# Oryza sativa cysteine desulfurase (Os09g0338400)

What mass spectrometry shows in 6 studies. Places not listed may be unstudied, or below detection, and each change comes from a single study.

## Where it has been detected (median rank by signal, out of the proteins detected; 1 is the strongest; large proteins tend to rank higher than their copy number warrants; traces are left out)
- shoot (Oryza sativa with Rhizoctonia solani)	rank 1100 of 4300 (1 study)
- shoot	rank 1100 of 4300 (1 study)
- leaf	rank 1500 of 7500 (3 studies, 1300 to 1800)
- seedling	rank 1200 of 4200 (1 study)
- cultured cells	rank 920 of 1900 (1 study)
- seed	rank 1900 of 6000 (1 study)

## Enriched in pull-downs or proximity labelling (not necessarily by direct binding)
- pull-down from GPX1-overexpressing line vs wild type [pull-downs from native extracts of 2-week-old rice seedlings]: 3.4-fold (n=3)